== Ggt6 – Glutathione hydrolase 6 in Mus musculus ==

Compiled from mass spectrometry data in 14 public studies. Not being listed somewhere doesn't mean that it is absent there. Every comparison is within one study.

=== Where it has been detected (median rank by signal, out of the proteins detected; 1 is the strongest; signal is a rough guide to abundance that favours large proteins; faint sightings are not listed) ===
• colon epithelium (Mus musculus with Citrobacter rodentium) [rank 3000 of 6300 (1 study)]
• intestinal crypts [rank 2600 of 4100 (1 study)]
• liver [rank 3400 of 6800 (7 studies, 910 to 4500)]
• distal colon [rank 3700 of 6000 (1 study)]
• intestinal epithelial cells [rank 4300 of 7300 (1 study)]
• ileum [rank 4100 of 6100 (1 study)]
• colon epithelial cells [rank 4400 of 6800 (1 study)]

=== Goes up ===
• 4 weeks vs 1 week of age [kidney of C57BL/6J mice]: 2.2x (n=10)

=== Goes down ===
• CDAHFD vs regular chow [liver of mice]: 1.6x (n=6)
• high-fat diet vs normal chow diet [liver of mice]: 1.6x (n=8)
• 24 h 2D culture of primary hepatocytes vs whole liver [primary hepatocytes isolated from liver of adult male C57BL/6NTac mice and 2D-cultured vs liver of adult male C57BL/6NTac mice]: quantified only in Liver (n=8)

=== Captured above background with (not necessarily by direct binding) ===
• LysoTag (L+) lysosome IP vs control (L-) IP [lysosome immunoprecipitates from liver of adult mice]: 56x (n=3)